**Homo sapiens THAP11 – THAP domain-containing protein 11**

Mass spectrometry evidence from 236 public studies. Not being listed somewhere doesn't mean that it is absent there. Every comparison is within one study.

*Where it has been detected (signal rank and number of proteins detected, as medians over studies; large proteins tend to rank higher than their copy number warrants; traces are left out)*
- decidua [rank 470 of 1900 (1 study)]
- skeletal muscle [rank 1900 of 5100 (1 study)]
- naive T cells [rank 2100 of 5400 (1 study)]
- skin tumor [rank 2300 of 6500 (1 study)]
- iPSC-derived dopaminergic neurons [rank 2700 of 8800 (1 study)]
- VL-17A cells [rank 2300 of 6100 (1 study)]
- CD4+CCR6+ T cells [rank 2200 of 5000 (1 study)]
- MIA PaCa-2 cells [rank 2600 of 6900 (2 studies, 2300 to 3000)]
- medulloblastoma tumor [rank 2900 of 8300 (1 study)]
- melanoma cells [rank 2800 of 7400 (1 study)]
- vertebra bone marrow [rank 2400 of 5400 (1 study)]
- glioma stem cells [rank 3100 of 8500 (2 studies, 2200 to 4000)]
- Merkel cell carcinoma xenograft tumor (Homo sapiens with Mus musculus) [rank 3500 of 11000 (1 study)]
- trophectoderm-like cells [rank 3200 of 8600 (1 study)]
- peripheral blood mononuclear cells [rank 2600 of 5900 (2 studies, 2000 to 3300)]
- CD4+ T cells [rank 3000 of 7700 (2 studies, 2100 to 3900)]
- HL-60 cells [rank 2700 of 5600 (2 studies, 1700 to 3600)]
- IGROV1 cells [rank 2600 of 5200 (1 study)]
- pluripotent stem cells [rank 2700 of 5600 (1 study)]
- memory T cells [rank 2700 of 5500 (1 study)]
- lung adenocarcinoma cells [rank 3100 of 7100 (2 studies, 1500 to 4600)]
- prostate cancer cells [rank 3600 of 9600 (1 study)]
- neurons [rank 2800 of 5800 (1 study)]
- MelJuSo cells [rank 3100 of 6700 (1 study)]
- induced pluripotent stem cells [rank 3400 of 7900 (9 studies, middle half 3000 to 4700)]
- SK-OV-3 cells [rank 2400 of 3900 (1 study)]
- Jurkat cells [rank 3200 of 7100 (8 studies, middle half 2800 to 3500)]
- OPM-2 cells [rank 3500 of 8100 (1 study)]
- double-positive cells [rank 2900 of 5800 (1 study)]
- peripheral blood leukocytes [rank 2500 of 4100 (1 study)]
- LP-1 cells [rank 3500 of 8100 (1 study)]
- EBC-1 cells [rank 3300 of 7100 (1 study)]
- cervical squamous cell carcinoma cells [rank 3200 of 6300 (1 study)]
- neural progenitor cells [rank 3500 of 7300 (3 studies, 1100 to 3500)]
- iPSC-derived cardiomyocytes [rank 4300 of 11000 (1 study)]
- SEM cells [rank 3700 of 8100 (1 study)]
- HMy2.C1R cells [rank 3600 of 7700 (1 study)]
- IMR-90 cells [rank 3600 of 7500 (1 study)]
- JeKo-1 cells [rank 3100 of 5500 (1 study)]
- THP-1 cells [rank 3300 of 6200 (4 studies, 2600 to 4500)]
- iPSC-derived macrophages [rank 4000 of 9100 (1 study)]
- HT-29 cells [rank 4000 of 9100 (3 studies, 3500 to 5100)]
- SUM159PT cells [rank 3200 of 5500 (1 study)]
- A375 cells [rank 3800 of 8000 (5 studies, 2400 to 6000)]
- hESC-derived organoids [rank 3600 of 7200 (1 study)]
- A2780 cells [rank 3700 of 7300 (3 studies, 2600 to 4500)]
- KM12 cells [rank 3500 of 6700 (1 study)]
- cancer cell lines [rank 3600 of 6900 (2 studies, 2300 to 4900)]
- MCF-7 cells [rank 3700 of 7300 (4 studies, 2200 to 4900)]
- tonsil [rank 3100 of 5000 (1 study)]
- medulloblastoma [rank 3900 of 7700 (2 studies, 2900 to 4900)]
- QBI-293 cells [rank 3700 of 7000 (1 study)]
- HEK293T cells [rank 4000 of 7800 (11 studies, middle half 3300 to 4200)]
- SK-MEL-147 cells [rank 4000 of 8000 (1 study)]
- SW480 cells [rank 3900 of 7500 (2 studies, 3600 to 4300)]
- Flp-In 293 cells [rank 4000 of 7700 (1 study)]
- induced neurons [rank 4000 of 7600 (1 study)]
- HEK293 cells [rank 4000 of 7700 (13 studies, middle half 3700 to 4800)]
- NCI-H660 cells [rank 4500 of 9500 (1 study)]
- HT-1080 cells [rank 4200 of 8200 (1 study)]
- A549 cells [rank 4300 of 8600 (4 studies, 4000 to 6500)]
- pelvis bone marrow [rank 3500 of 5500 (1 study)]
- lymphoma cell lines [rank 4500 of 9100 (1 study)]
- HAP1 cells [rank 4000 of 7100 (7 studies, 2900 to 4700)]
- K562 cells [rank 4100 of 7600 (8 studies, middle half 3500 to 4900)]
- peripheral blood AML blasts [rank 3500 of 5500 (1 study)]
- SK-N-BE(2) cells [rank 3900 of 6800 (2 studies)]
- skin [rank 3200 of 4700 (1 study)]
- SH-SY5Y cells [rank 4100 of 7500 (9 studies, middle half 3900 to 4700)]
- DU145 cells [rank 3700 of 6000 (1 study)]
- MOLT-4 cells [rank 3700 of 6100 (1 study)]
- NCI-H2030 cells [rank 4300 of 7900 (1 study)]
- BT-474 cells [rank 4300 of 8000 (2 studies, 4000 to 4600)]
- fibroblasts [rank 4200 of 7600 (1 study)]
- HepG2 cells [rank 4400 of 8200 (8 studies, middle half 4000 to 4700)]
- RPMI-8226 cells [rank 3800 of 6200 (2 studies, 3200 to 4500)]
- peripheral blood leukemia cells [rank 3700 of 5600 (2 studies, 3400 to 3900)]
- CD8+ CAR-T cells [rank 3900 of 6400 (1 study)]
- SW620 cells [rank 4100 of 6800 (3 studies, 3600 to 4900)]
- T47D cells [rank 3800 of 5900 (1 study)]
- Huh7 cells [rank 4500 of 8200 (5 studies, 3600 to 6600)]
- iPSC-derived cardiac cells [rank 4200 of 6800 (1 study)]
- MD55A3 cells [rank 4400 of 7700 (1 study)]
- Huh7 cells (Homo sapiens with Severe acute respiratory syndrome coronavirus 2) [rank 4400 of 7600 (1 study)]
- 293T cells [rank 4400 of 7600 (1 study)]
- embryonic stem cells [rank 4300 of 7200 (5 studies, 3400 to 5600)]
- 293T cells (Homo sapiens with Severe acute respiratory syndrome coronavirus 2) [rank 4400 of 7600 (1 study)]
- T-REx-293 cells [rank 4800 of 8900 (1 study)]
- colon organoids [rank 4400 of 7500 (1 study)]
- cancer-associated fibroblasts [rank 4200 of 6700 (2 studies, 3700 to 4800)]
- Calu-3 cells [rank 4500 of 7400 (2 studies, 4400 to 4500)]
- CD34+ hematopoietic stem/progenitor cells [rank 4300 of 7000 (1 study)]
- iPSC-derived neurons [rank 4500 of 7600 (2 studies, 3200 to 5800)]
- BE(2)-C cells [rank 4500 of 7400 (1 study)]
- KM12L4a cells [rank 3900 of 5600 (1 study)]
- U2OS cells [rank 4900 of 8700 (3 studies, 4400 to 5500)]
- 1321N1 cells [rank 5500 of 11000 (1 study)]
- Hep3B2.1-7 cells [rank 4300 of 6600 (1 study)]
- Caco-2 cells (Homo sapiens with Severe acute respiratory syndrome coronavirus 2) [rank 4600 of 7400 (1 study)]
- MM.1S cells [rank 4700 of 7600 (2 studies, 4100 to 5300)]
- mobilized peripheral blood CD34+ cells [rank 4900 of 8300 (1 study)]
- SNU-423 cells [rank 4400 of 6600 (1 study)]
- HUVEC [rank 5100 of 8900 (2 studies, 4700 to 5500)]
- Calu-3 cells (Homo sapiens with Severe acute respiratory syndrome coronavirus 2) [rank 4700 of 7500 (2 studies, 4400 to 5000)]
- Caco-2 cells [rank 4700 of 7400 (1 study)]
- LNCaP cells [rank 4800 of 7800 (2 studies, 4200 to 5500)]
- MV4-11 cells [rank 5000 of 8400 (2 studies, 5000 to 5100)]
- OV81.2 cells [rank 4700 of 7200 (1 study)]
- HEK293 Flp-In cells [rank 5100 of 8400 (1 study)]
- leukemic stem/progenitor cells [rank 4900 of 7800 (1 study)]
- LM2 cells [rank 4700 of 7100 (1 study)]
- SK-MEL-2 cells [rank 5000 of 8000 (1 study)]
- iPSC-derived neuronal cells [rank 4900 of 7600 (1 study)]
- HaCaT cells [rank 5300 of 9000 (2 studies, 5100 to 5600)]
- T-ALL cells [rank 4900 of 7500 (1 study)]
- skin organoid epidermis [rank 4900 of 7100 (1 study)]
- SW1463 cells [rank 5400 of 8600 (1 study)]
- RKO cells [rank 5000 of 7400 (1 study)]
- ovarian tumor [rank 5500 of 8900 (1 study)]
- BLM cells [rank 5200 of 7700 (1 study)]
- glioblastoma cells [rank 5000 of 7200 (1 study)]
- D283 Med cells [rank 5900 of 9600 (1 study)]
- endothelial colony forming cells [rank 5500 of 8300 (1 study)]
- LS180 cells [rank 6400 of 11000 (1 study)]
- embryoid bodies [rank 6000 of 9500 (1 study)]
- MDA-MB-468 cells [rank 6400 of 11000 (1 study)]
- PANC-1 cells [rank 5700 of 8500 (2 studies, 5500 to 5900)]
- HCT116 cells [rank 5800 of 8700 (3 studies, 5600 to 6000)]
- brain endothelial cells [rank 5700 of 8500 (1 study)]
- PC-3 cells [rank 5900 of 9000 (1 study)]
- aortic endothelial cells [rank 5800 of 8600 (1 study)]
- foreskin fibroblasts [rank 5900 of 8800 (1 study)]
- SNU-C5 cells (Homo sapiens with Escherichia coli) [rank 6100 of 9100 (1 study)]
- PSN1 cells [rank 6200 of 8900 (1 study)]
- SK-MEL-28 cells [rank 7300 of 11000 (1 study)]

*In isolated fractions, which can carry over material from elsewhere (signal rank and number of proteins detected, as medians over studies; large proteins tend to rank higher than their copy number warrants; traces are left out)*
- IMR-90 cells, insoluble fraction [rank 1400 of 7300 (1 study)]

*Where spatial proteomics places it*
- nucleus [NCI-H1568 cells, NCI-H1975 cells, NCI-H2009 cells, NCI-H727 cells, HEK293 cells, iNeurons]
- high-density nucleosol, including ribosome [HCC827 cells, MCF7 cells, NCI-H322 cells, U251 cells]

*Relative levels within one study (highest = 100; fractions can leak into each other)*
- LCC2 cells 100, MCF7 cells 91, HCC70 cells 83, HCC1937 cells 68, down to SK-BR-3 cells 45
- CAL-51 cells 100, T47D cells 83, SUM149PT cells 75, MCF7 cells 73, down to HCC1143 cells 47
- HCC1599 cells 100, MDA-MB-453 cells 98, HCC1937 cells 98, SUM185PE cells 87, down to MDA-MB-231 cells 53
- BEL-1 cells cell surface 100, RS4;11 cells cell surface 51, KOPN-8 cells cell surface 44, TOM-1 cells cell surface 40, down to BV-173 cells cell surface 15
- Jurkat cells 100, SK-N-AS cells 68, HEK293T cells 63, CAL-33 cells 48
- HepG2 cells 100, HLF cells 97, HuH-1 cells 85, PH5CH hepatocytes 69, down to SNU-182 cells 28
- SK-MEL-147 cells 100, NCI-H2030 cells 85, Jurkat cells 72, SK-MEL-2 cells 60, down to A431 cells 25
- HepG2 cells 100, HLF cells 96, HuH-1 cells 85, PH5CM-LTb1 cells 72, down to SNU-182 cells 28

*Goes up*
- human A549 cells; NS1 G184R vs NS1 G184 virus (F103/M106 background): quantified only in FM G184R (n=6)
- human A549 cells; NS1 G184R vs NS1 G184 virus (dsRNA-binding mutant, F103/M106 background): quantified only in dsRBD mutant FM G184R (n=6)
- crude chromatin fraction of human HEK293 cells; heat shock vs control: 4.8-fold (n=3)
- crude chromatin fraction of human HEK293 cells; heat shock followed by recovery vs control: 3.9-fold (n=3)
- human induced pluripotent stem cells 201B7 vs human dermal fibroblasts HDF1388 in culture; iPSC 201B7 vs parental dermal fibroblasts: 5.5-fold (n=3)
- human K029A melanoma cells; chronic BRAF-inhibitor resistant vs parental, both DMSO-treated: 1.7-fold (n=3)
- immortalized human KM155C25 skeletal muscle satellite cells; differentiation day 1 (24 h) vs proliferating myoblasts (day -1): 1.4-fold (n=3)
- early-stage non-small cell lung cancer tumours; large cell neuroendocrine carcinoma vs adenocarcinoma: 1.3-fold (n=10)
- human PaTu-8988T pancreatic cancer cells; 5 uM brequinar (24 h) vs DMSO: 1.4-fold (n=3)
- human SW620 colorectal adenocarcinoma cells vs human SW480 colorectal adenocarcinoma cells; SW620 vs SW480 cells: 1.3-fold (n=3)

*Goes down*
- human A375 melanoma cells; CR-1-31-B (10 nM, 36 h) vs DMSO: 2.2-fold (n=4)
- BRAF-inhibitor-resistant human A375R melanoma cells selected with PLX4032; CR-1-31-B (10 nM, 36 h) vs DMSO: 1.7-fold (n=4)
- human A549 cells; PR8 wild-type influenza A virus infection vs mock: quantified only in mock (n=6)
- human A549 lung adenocarcinoma cells; bleomycin (60 ug/mL, 72 h) vs DMSO control: 1.7-fold (n=5)
- human A673 Ewing sarcoma cells with doxycycline-inducible EWSR1-FLI1 shRNA; doxycycline-induced EWSR1-FLI1 knockdown vs untreated: 2.5-fold (n=3)
- human ASC/TERT1 adipose-derived mesenchymal stem cells carrying an empty vector; osteogenic induction for 14 days vs growth medium (day 0), mock control cells: 1.5-fold (n=3)
- human Calu-3 cells; SARS-CoV-2 infection (24 h) vs mock: 1.3-fold (n=3)
- primary chronic lymphocytic leukemia B cells from peripheral blood of patients, cultured ex vivo; 96 h after BCR stimulation vs before stimulation: 1.6-fold (n=6)
- differentiated epithelial cells of human colon organoids grown in vitro vs stem cells of human colon organoids grown in vitro; differentiated cells vs stem cells: 1.5-fold (n=3)
- embryoid bodies differentiated from human HS980 embryonic stem cells vs human HS980 embryonic stem cells; embryoid body differentiation vs undifferentiated stem cells: 1.3-fold (n=3)
- patient-derived GNS166 glioma stem cells cultured as adherent neural stem cell cultures; 5 µM FRB44 vs untreated: 2.3-fold (n=4)
- patient-derived GNS166 glioma stem cells cultured as adherent neural stem cell cultures; 5 µM FRB56 vs untreated: 2.1-fold (n=4)
- human HEK293 Flp-In T-REx cells with tetracycline-induced KRAS-APEX2 fusion; KRAS G13D vs wild-type KRAS expression: 1.5-fold (n=3)
- human HEK293 cells; CC-885 (1 µM, 24 h) vs DMSO: 1.3-fold (n=3)
- human HEK293 cells; ATP5F1B knockout vs wild type: 1.8-fold (n=3)
- CD34-positive hematopoietic stem cells from mobilized peripheral blood of healthy donors, expanded in vitro; 14 days on 2D polystyrene vs day 0: 2-fold (n=4)
- CD34-positive hematopoietic stem cells from mobilized peripheral blood of healthy donors, expanded in vitro; 14 days on 3D PDMS scaffolds vs day 0: 2.5-fold (n=4)
- human HFFF-TERT telomerase-immortalised foreskin fibroblasts; MVA infection (8 h) vs mock-infected: 2-fold (n=2)
- human HFFF-TERT telomerase-immortalised foreskin fibroblasts; MVA infection (12 h) vs mock-infected: 2.5-fold (n=2)
- human HFFF-TERT telomerase-immortalised foreskin fibroblasts; MVA infection (18 h) vs mock-infected: 2.6-fold (n=2)
- human HFFF-TERT telomerase-immortalised foreskin fibroblasts; MVA infection with cytosine arabinoside (18 h) vs mock-infected: 1.9-fold (n=2)
- human HMC3 microglial cells; Torin2 (24 h) vs DMSO: 1.5-fold (n=3)
- NP-40-insoluble fraction of human IMR90 lung fibroblasts; replicative senescent vs proliferative: 1.9-fold (n=4)
- total lysate of human IMR90 lung fibroblasts; replicative senescent vs proliferative: 1.8-fold (n=4)
- proliferative early-passage human IMR90 lung fibroblasts; Inflachromene (5 days) vs untreated: 2.1-fold (n=3)
- human IMR90 lung fibroblasts; replicative senescence vs proliferative cells: 1.7-fold (n=4)
- induced hepatocytes differentiated from human iPSCs in culture vs human induced pluripotent stem cells; induced hepatocytes vs iPSCs, both control: 6.7-fold (n=5)
- H9 human embryonic stem cells differentiating into induced neurons by NGN2 induction; day 2 vs day 0 of neuronal differentiation: 1.3-fold (n=2)
- H9 human embryonic stem cells differentiating into induced neurons by NGN2 induction; day 4 vs day 0 of neuronal differentiation: 1.6-fold (n=2)
- H9 human embryonic stem cells differentiating into induced neurons by NGN2 induction; day 6 vs day 0 of neuronal differentiation: 1.4-fold (n=2)
- human iPSC-derived cells carrying doxycycline-inducible NGN2, cultured feeder-free; day 7 of neuronal induction vs undifferentiated iPSCs: 2.1-fold (n=3)
- human iPSC-derived cells carrying doxycycline-inducible NGN2, cultured feeder-free; day 14 of neuronal induction vs undifferentiated iPSCs: 1.9-fold (n=3)
- human iPSC-derived cardiomyocytes; day 60 vs day 5 of maturation, cTnC D65A mutant: quantified only in D65A day 5 (n=3)
- human induced pluripotent stem cells differentiated into keratinocytes in culture; day 17 of differentiation vs day 0: 2.5-fold (n=5)
- human iPSC-derived macrophages (KOLF2 line) differentiated in culture; LPS (6 h) vs unstimulated: 1.7-fold (n=3)
- human iPSC-derived (KOLF2.1J) neurons differentiated for 21 days; HSV-1 (MOI 0.1, 5 days) vs mock infection: 2.6-fold (n=3)
- human iPSC-derived (KOLF2.1J) neurons differentiated for 21 days; HSV-1 (MOI 1, 5 days) vs mock infection: 1.9-fold (n=3)
- human Ff-I01 iPSCs differentiated into hepatocyte-like cells in 2D culture; day 4 of differentiation vs day 0 iPSCs: 1.4-fold (n=2)
- human Ff-I01 iPSCs differentiated into hepatocyte-like cells in 2D culture; day 11 of differentiation vs day 0 iPSCs: 1.3-fold (n=3)
- human Ff-I01 iPSCs differentiated into hepatocyte-like cells in 2D culture; day 13 of differentiation vs day 0 iPSCs: 2.1-fold (n=3)
- human Ff-I01 iPSCs differentiated into hepatocyte-like cells in 2D culture; day 17 of differentiation vs day 0 iPSCs: 2.8-fold (n=2)
- human Ff-I01 iPSCs differentiated into hepatocyte-like cells in 2D culture; day 21 of differentiation vs day 0 iPSCs: 4-fold (n=3)
- human LNCaP cells grown in charcoal-stripped serum medium; 10 nM R1881 vs ethanol vehicle: 2.2-fold (n=3)
- human LNCaP cells; compound T (48 h) vs DMSO: 1.8-fold (n=3)
- human LUHMES cells differentiated towards neurons in culture; day 15 of differentiation vs day 0, wild type: 1.8-fold (n=3)
- human MDA-MB-231 breast cancer cells; PLXNB2 siRNA knockdown vs control siRNA, both as clusters: 1.5-fold (n=3)
- human MDA-MB-231 triple-negative breast cancer cells; radioresistant vs parental (radiosensitive): 1.6-fold (n=3)
- human MHH-ES-1 Ewing sarcoma cells with doxycycline-inducible EWSR1-FLI1 shRNA; doxycycline-induced EWSR1-FLI1 knockdown vs untreated: 2.7-fold (n=3)
- human NCI-H2030 lung cancer cells; CDS2 knockout vs control sgRNA: 1.6-fold (n=4)
- human PANC-1 pancreatic carcinoma cells; vvDD-IL2 vaccinia virus infection vs mock: 1.3-fold (n=4)
- human PANC-1 pancreatic cancer cells; RMC-7977 (24 h) vs DMSO: 1.5-fold (n=3)
- human PANC-1 pancreatic cancer cells; RMC-7977 (168 h) vs DMSO: 2-fold (n=3)
- human PC3 cells; compound T (48 h) vs DMSO: 2-fold (n=3)
- human RD-ES Ewing sarcoma cells with doxycycline-inducible EWSR1-FLI1 shRNA; doxycycline-induced EWSR1-FLI1 knockdown vs untreated: 2.2-fold (n=3)
- human ReNcell neural stem cells differentiated into neurons; day 3 vs day 0 of neuronal induction, 2D culture: 1.5-fold (n=2)
- human ReNcell neural stem cells differentiated into neurons; day 8 vs day 0 of neuronal induction, 2D culture: 1.6-fold (n=2)
- human ReNcell neural stem cells differentiated into neurons; day 18 vs day 0 of neuronal induction, 2D culture: 2.5-fold (n=2)
- human SH-SY5Y neuroblastoma cells; FT671 vs DMSO, undifferentiated: 1.7-fold (n=3)
- human SH-SY5Y neuroblastoma cells; differentiation for 10 days vs undifferentiated, wild type: 2.9-fold (n=3)
- human SKOV3-IP1 ovarian cancer cells; 500 nM decitabine vs untreated: quantified only in control (n=3)
- human SUM159 breast cancer cells; MZ1-resistant vs parental: 3-fold (n=4)
- human SW1222 colorectal cancer cells; hypoxia vs normoxia, both at pH 6.4: 1.7-fold (n=3)
- human SW1222 colorectal cancer cells; acidic pH 6.4 vs pH 7.4, both in hypoxia: 1.6-fold (n=3)
- in vitro stimulated primary human T cells; chronic vs acute stimulation at day 6: 3.1-fold (n=3)
- human THP-1 cells; Semliki Forest virus infection vs mock: 2.3-fold (n=4)
- PMA-differentiated human THP-1 macrophages; MVA infection (12 h) vs mock-infected (12 h): 2.5-fold (n=2)
- PMA-differentiated human THP-1 macrophages; MVA infection with cytosine arabinoside (12 h) vs mock-infected (12 h): 2.8-fold (n=2)
- human naive pluripotent stem cells differentiated in 2D culture toward trophectoderm; 2% DMSO vs N2B27 medium without DMSO: 2-fold
- human U251 glioblastoma cells under continuous temozolomide treatment; temozolomide for 3 days vs untreated: 2.7-fold (n=5)
- human U251 glioblastoma cells under continuous temozolomide treatment; temozolomide for 6 days vs untreated: 3.8-fold (n=5)
- human U251 glioblastoma cells under continuous temozolomide treatment; temozolomide for 10 days vs untreated: 2.9-fold (n=5)
- human U251 glioblastoma cells under continuous temozolomide treatment; temozolomide for 13 days vs untreated: 1.7-fold (n=5)

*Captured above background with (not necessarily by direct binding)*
- engineered vascular tissues (fibrin-based 3D hydrogels) from primary human aortic smooth muscle cells, deglycosylated; guanidine-extracted ECM-enriched fraction vs tissue lysis buffer soluble fraction: 6.9-fold (n=7)
- biotinylated DNA pull-downs from nuclear extracts of human glioblastoma stem cells; IQGAP3 promoter region 2 DNA pull-down vs control pull-down: 7-fold (n=2)
- anti-GFP chromatin pull-downs from human HEK293T cells with doxycycline-induced GFP-tagged protein; ZBTB11-GFP pull-down vs GFP alone: quantified only in ZBTB11-GFP (n=2)
- anti-FLAG pull-downs from human HEK293T cells transfected with N-terminal Strep-Flag-tagged constructs; CEP70 CC1-2 fragment pull-down vs RAF1 control pull-down: quantified only in CEP70 CC1-2 (n=6)
- anti-FLAG pull-downs from human HEK293T cells; NUDT5-3xFlag pull-down vs untagged control pull-down: 2.6-fold (n=3, technical repeats)
- RNA-binding protein pull-downs from human Jurkat T cells co-incubated with EVs from RBE cells; EV RNA-tagged pull-down vs control, 1 h co-incubation: 3.4-fold (n=3)
- ChIP pull-downs of crosslinked chromatin from human Jurkat cells; MYB ChIP vs IgG ChIP, both DMSO-treated: 2.4-fold (n=4)
- streptavidin pull-downs of biotinylated proteins from human RKO cells expressing TurboID-TRIM52 vs streptavidin pull-downs of biotinylated proteins from human RKO cells expressing TurboID-EGFP; TurboID-TRIM52 pull-down vs TurboID-EGFP pull-down, both with epoxomicin: 4.9-fold (n=3)

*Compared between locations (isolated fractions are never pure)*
- Homo sapiens CD4+ T cells; nucleus vs cytosol, resting cells: 6.8-fold higher (n=3)
- Homo sapiens; foreskin fibroblasts vs HS980 embryonic stem cells: 1.7-fold lower (n=3)
- Homo sapiens foreskin fibroblasts; nuclear vs cytoplasmic fraction, mock-infected: quantified only in Nucleus mock (n=3)
- Homo sapiens HEK293F cells; nuclear fraction vs cytoplasmic fraction: quantified only in nucleus input (n=4)
- Homo sapiens cell surface; RS4;11 B-ALL cells vs EBV B lymphoblastoid cells: 2.7-fold higher (n=3)